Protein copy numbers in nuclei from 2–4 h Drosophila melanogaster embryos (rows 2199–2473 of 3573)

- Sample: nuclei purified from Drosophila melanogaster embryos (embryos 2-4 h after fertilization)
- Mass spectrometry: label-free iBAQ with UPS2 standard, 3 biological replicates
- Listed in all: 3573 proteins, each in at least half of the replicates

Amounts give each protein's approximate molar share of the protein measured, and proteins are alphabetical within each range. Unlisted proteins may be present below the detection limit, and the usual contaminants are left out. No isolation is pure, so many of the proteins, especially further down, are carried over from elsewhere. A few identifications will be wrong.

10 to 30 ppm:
Protein a6 (a6); Abl tyrosine kinase, isoform B (Abl); Acetyl-CoA carboxylase, isoform B (ACC); Activated Cdc42 kinase Ack (Ack); Putative apoptosis-inducing factor 1, mitochondrial (AIF); BUD13 homolog (anon-WO0118547.376); Actin-related protein 2 (Arp2); Actin-related protein 3 (Arp3); Actin-related protein 2/3 complex subunit 4 (Arpc4); Protein kinase at 92B, isoform C (Ask1); Aven ortholog, isoform B (Aven); Protein bark beetle (bark); Small ribosomal subunit protein uS15m (bonsai); Barentsz, isoform A (btz); Telomere-binding protein cav (cav); Sarcoplasmic calcium-binding protein, isoform B (CBP); non-specific serine/threonine protein kinase Cdc7 (Cdc7); Centaurin-gamma-1A (CenG1A); CG3980-PB, isoform B (Cep97); Protein TIPIN homolog (CG10336); CG11307, isoform C (CG11307); LD21545p (cg12129); LD33178p (CG12258); CG13742, isoform D (CG13742); CG14817, isoform B (CG14817-RA); IP13307p (CG15415); DNA-directed RNA polymerase (CG17209); CG17233, isoform G (CG17233); Asparagine synthetase domain-containing protein CG17486 (CG17486).
CG3394, isoform B (CG3394); Protein ST7 homolog (CG3634); CG3838, isoform A (CG3838); CG42354, isoform B (CG42353-RA); Elongation factor-like 1 (CG4638); LD28458p (CG4639); CG4729, isoform A (CG4729); CG4730, isoform A (CG4730); Zinc finger protein-like 1 homolog (CG5382); Protein KRI1 homolog (CG5645); CG6094 protein (CG6094); CG6791, isoform B (CG6791); Protein TAPT1 homolog (CG7218); CG7519, isoform B (CG7519); CG7834, isoform A (CG7834); G patch domain-containing protein 1 homolog (CG8833); CG8915, isoform A (CG8915-RA); CG9596, isoform B (CG9596); CHIP (Chi); CG10732-PA, isoform A (cmb); Rho GTPase-activating protein conundrum (conu); Cytosolic Prostaglandin E synthase (cPges); Cathepsin F (CtsF); Cullin 5 (Cul5); Protein daughterless (da); LD19190p (Dmel\CG11436); Regulatory protein zeste (Dmel\CG14352); ATP-binding cassette sub-family F member 3 (Dmel\CG9330); SH2/SH3 adapter protein dreadlocks (dock).
Dph5; Segment polarity protein dishevelled (dsh); CG3655, isoform A (EG:103E12.3); DNA excision repair protein ERCC-1 (Ercc1); pantothenate kinase (fbl); Protein fork head (fkh); RE45833p (Fundc1); AP-3 complex subunit delta (g); G protein alpha i subunit (Galphai); Glutamate carrier 1, isoform A (GC1); Serine/threonine-protein kinase Genghis Khan (gek); Girdin, isoform B (Girdin); Galactosylgalactosylxylosylprotein 3-beta-glucuronosyltransferase I (GlcAT-I); Aspartate aminotransferase (Got2); Transcription factor grauzone (grau); Protein grainyhead (grh); Serine/threonine-protein kinase grp (grp); Jumonji, AT rich interactive domain protein 2 (Jarid2); GH09271p (kcc); ER lumen protein-retaining receptor (KdelR); CG1558-RA protein (Kmn1); Kotsubu (Kots); ATP-dependent DNA helicase II subunit 2 (Ku80); Lethal hybrid rescue protein (Lhr); Protein mothers against dpp (Mad); Malignant T-cell-amplified sequence 1 homolog (MCTS1); Large ribosomal subunit protein uL11m (mRpL11); Large ribosomal subunit protein uL16m (mRpL16); Large ribosomal subunit protein bL17m (mRpL17).
Mitochondrial ribosomal protein L2 (mRpL2); Large ribosomal subunit protein uL23m (mRpL23); Large ribosomal subunit protein mL66 (mRpS18A); Small ribosomal subunit protein mS29 (mRpS29); Mitochondrial ribosomal protein S31 (mRpS31); LD06441p (mRpS35); phosphatidylinositol-3,5-bisphosphate 3-phosphatase (mtm); Poly(A) RNA polymerase, mitochondrial (MTPAP); Dimethyladenosine transferase 1, mitochondrial (mtTFB1); N-alpha-acetyltransferase 30A (Naa30A); N-alpha-acetyltransferase 35, NatC auxiliary subunit homolog (Naa35); NADH dehydrogenase [ubiquinone] 1 alpha subcomplex assembly factor 4 (NdufAF4); Nuclear inhibitor of protein phosphatase 1 (NiPp1); Nicknack (Nnk); Pair-rule protein odd-paired (opa); Adaptor protein complex AP-3 small chain sigma3 (or); Open rectifier potassium channel protein 1 (Ork1); ANT3_HUMAN_UPS Antithrombin-III (Chain 33-464) (P01008ups); Arm repeat protein (p120ctn); RH17958p (p8); Patronin (Patronin); Peroxisomal membrane protein PEX14 (Pex14); Peroxisomal membrane protein PEX16 (Pex16); Peroxisomal biogenesis factor 3 (Pex3); GPI inositol-deacylase (PGAP1); LD43541p (Phf7); Transmembrane protein 11 homolog, mitochondrial (Pmi); Pmp70, isoform C (Pmp70); DNA polymerase delta catalytic subunit (PolD1).
DNA polymerase epsilon subunit 4 (PolE4); DNA-directed RNA polymerase III subunit (Polr3G); Protoporphyrinogen oxidase (Ppox); Pre-mod(Mdg4)-E, isoform A (pre-mod(mdg4)-E); Pre-mod(Mdg4)-Z (pre-mod(mdg4)-Z); Proteasome subunit alpha type-1 (Prosalpha6); Proteasome subunit alpha type-3 (Prosalpha7); Peroxiredoxin 2 (Prx2); Phosphatidylserine synthase (Pss); Tyrosine-protein phosphatase non-receptor type 61F (Ptp61F); Polychaetoid, isoform J (pyd); RE04047p (Q9VXA9); EG:86E4.3 protein (Rbcn-3B); Reps, isoform B (Reps); Protein RER1 (Rer1); Rab11 interacting protein, isoform E (Rip11); Mitochondrial ribonuclease P protein 1 homolog (rswl); O-glucosyltransferase rumi (rumi); SAGA factor-like TAF6 (Saf6); Spindle assembly abnormal 4 ortholog (Sas-4); Exocyst complex component 5 (Sec10); Actin-histidine N-methyltransferase (Setd3); Histone RNA hairpin-binding protein (Slbp); GEO11133p1 (SLIRP2); LD36341p (Smg5); IP22012p (Spc105R-RA); Protein spindle-F (spn-F); Serendipity locus protein alpha (Sry-alpha); Signal transducer and transcription activator (Stat92E).
STE20-related kinase adapter protein stlk (Stlk); LD27581p (Syx13); Syntaxin-18 (Syx18); IP13216p (tank); ADP-ribose glycohydrolase OARD1 (Targ3); Translocating chain-associated membrane protein (TRAM); Translin (trsn); Twenty-four, isoform F (tyf); Serine/threonine protein phosphatase 2A regulatory subunit (wdb); Xe7, isoform D (Xe7); Craniofacial development protein 1 (Yeti); Zinc finger CCHC domain-containing protein 7 (Zcchc7); LD20667p (Zir); RE08812p (ZnT49B); FI16750p1 (Zyx).

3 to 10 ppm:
Activated Cdc42 kinase-like (Ack-like); Adenosylhomocysteinase-like 1 (AhcyL1); Alicorn, isoform B (alc); Alhambra, isoform L (Alh); Mannosyl-oligosaccharide alpha-1,2-mannosidase IA (alpha-Man-Ia); Axud1, isoform A (Axud1); Beta spectrin, isoform B (beta-Spec); Chromosome alignment defect 1 (cal1); Cdc42 homolog (Cdc42); CG11873, isoform C (CG11873).
CG12054, isoform A (CG12054); CG12134, isoform A (CG12134); CG13993, isoform B (CG13993); CG14005, isoform B (CG14005); RE70550p (CG1472); CG16986, isoform B (CG16986-RA); CG17337, isoform A (CG17337); CG30373, isoform A (CG30373); CG30389, isoform A (CG30389); CG31673, isoform B (CG31673).
CG3919, isoform C (CG3919); CG42676, isoform C (CG42676); Zinc finger CCCH-type with G patch domain-containing protein (CG4709); CG4882, isoform A (CG4882); CG5522, isoform C (CG5522); CG5708, isoform B (CG5708); Threonylcarbamoyladenosine tRNA methylthiotransferase (CG6550); CG7139, isoform A (CG7139); CG7433, isoform A (CG7433); CG7556, isoform B (CG7556).
CG9175, isoform A (CG9175-RA); RH10688p (CG9257); CG9323, isoform A (CG9323); Histone acetyltransferase (chm); LD44526p (corn); LP16969p (Dak1-RA); Decapping protein 2, isoform A (DCP2); Embryonic polarity protein dorsal (dl); Protein disks lost (dlt); FI04917p (Dm GMCdelta1).
AT02829p (Dmel\CG11601); Protein AAR2 homolog (Dmel\CG12320); AT19250p (Dmel\CG15435); BcDNA.GH12326 (Dmel\CG17841); Serine protease K12H4.7 (Dmel\CG9953); N-acetyltransferase eco (eco); Exchange protein directly activated by cAMP ortholog, isoform D (Epac); Exo84 ortholog, isoform A (Exo84); Ferrochelatase, mitochondrial (FeCh); Protein flightless-1 (fliI).
Flotillin-2 (Flo2); Membrane-bound acylglycerophosphatidylinositol O-acyltransferase frj (frj); non-specific serine/threonine protein kinase (GckIII); Rho GTPase-activating protein Graf (Graf); Very-long-chain (3R)-3-hydroxyacyl-CoA dehydratase (Hacd2); Homeodomain interacting protein kinase, isoform C (Hipk); Sphingolipid delta(4)-desaturase DES1 (ifc); Innexin inx3 (Inx3); Microtubule-associated protein Jupiter (Jupiter); Katanin p80 WD40 repeat-containing subunit B1 (kat80).
Katanin p60 ATPase-containing subunit A1 (katanin-60-RA); Kekkon5 (kek5); L; AT07979p2 (lmgB); EG:BACN32G11.3 protein (Lrpprc2); GH06740p (Lrr47); E3 ubiquitin-protein ligase listerin (Ltn1); Protein mesh (mesh); Misexpression suppressor of ras 4, isoform D (MESR4); AT16455p (mfas-RG).
Myosin heavy chain, isoform U (Mhc); Melanization protease 1 (MP1); Large ribosomal subunit protein uL24m (mRpL24); Mitochondrial ribosomal protein L38 (mRpL38); Mitochondrial ribosomal protein S11 (mRpS11); Mitochondrial ribosomal protein S9 (mRpS9); EG:BACR7A4.16 protein (mus81); Protein nanos (nanos); Neurofibromin 1, isoform F (Nf1); CG42388, isoform E (Nost).
BcDNA.GH11023 (Nulp1); Pyrroline-5-carboxylate reductase (P5cr); Probable prefoldin subunit 2 (Pfdn2); DNA polymerase delta subunit 2 (PolD2); Pre-mod(Mdg4)-B, isoform A (pre-mod(mdg4)-B); Proteasome subunit beta type (Prosbeta2); Proteasome subunit beta type-1 (Prosbeta6); Small ribosomal subunit protein mS39 (Ptcd3); Inosine-5'-monophosphate dehydrogenase (ras); Rabconnectin-3A (Rbcn-3A).
RE32990p (Rbf2); LD46938p (Rnf220); Amiloride-sensitive Na+ channel (rpk); 26S proteasome regulatory complex subunit p50 (Rpt5); CG32063-PA, isoform A (S-Lap3); SET domain binding factor, isoform B (Sbf); Sec16 ortholog, isoform F (Sec16); Putative Sec23 protein (Sec23); Exocyst complex component 4 (Sec8); NAD-dependent protein deacetylase Sirt7 (Sirt7).
Protein sisterless A (sisA); LP07472p (SKI3); LD03592p (Snap29); LD30628p (SNF4Agamma); SURF1-like protein (Surf1); LD44220p (syndapin); CG5081-PA, isoform A (Syx7); Transcription initiation factor TFIID subunit 11 (Taf11); Histone acetyltransferase Tip60 (Tip60); Protein tailless (tll).
Pre-rRNA-processing protein TSR1 homolog (Tsr1); LD23303p (tst); Protein tramtrack, beta isoform (ttk); DnaJ homolog subfamily C member 22 (wus); LD23375p (ZnT86D).